## Arabidopsis thaliana Biotin carboxyl carrier protein of acetyl-CoA carboxylase 2, chloroplastic (BCCP2)

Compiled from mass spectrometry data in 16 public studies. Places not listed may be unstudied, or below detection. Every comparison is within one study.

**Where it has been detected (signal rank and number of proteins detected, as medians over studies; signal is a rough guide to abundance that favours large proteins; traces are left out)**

• root | #570 of 6200 (2 studies, 230 to 900)
• dry seed | #690 of 2800 (1 study)
• seed | #1500 of 7800 (1 study)
• whole plant | #2400 of 6500 (3 studies, 990 to 3200)
• seedling | #2300 of 5400 (7 studies, 1100 to 2600)

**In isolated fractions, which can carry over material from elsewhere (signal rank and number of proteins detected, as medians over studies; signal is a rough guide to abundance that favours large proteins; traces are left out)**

• seedling-fungus co-culture, culture medium (Arabidopsis thaliana with Trichoderma harzianum) | #90 of 560 (1 study)
• seed, monosomes | #1800 of 6300 (1 study)

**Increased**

• Cvi-0 vs Col-0, imbibed seeds, polysomal fraction, in seeds of Arabidopsis thaliana accession Cvi-0 vs seeds of Arabidopsis thaliana accession Col-0: 2.6-fold (n=3)
• 72 h white light vs 0 h (etiolated), in whole seedlings of Arabidopsis thaliana Col-0 grown 3 days in the dark: 1.6-fold (n=3)
• 96 h white light vs 0 h (etiolated), in whole seedlings of Arabidopsis thaliana Col-0 grown 3 days in the dark: 1.7-fold (n=3)

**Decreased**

• imbibed (48 h) vs after-ripened seeds, monosomal fraction, in seeds of Arabidopsis thaliana accession Cvi-0: 2.2-fold (n=3)
• nitrogen starvation vs control with nitrogen, in atg5 knockout, in Arabidopsis thaliana plants: 2.5-fold (n=4)

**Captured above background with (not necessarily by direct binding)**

• TurboID-ROP6 pull-down vs TurboID-YFP alone, both IAA-treated, in streptavidin pull-downs from 7-day-old Arabidopsis thaliana seedlings expressing TurboID-Venus-ROP6 vs streptavidin pull-downs from 7-day-old Arabidopsis thaliana seedlings expressing TurboID-YFP: 3.5-fold (n=3)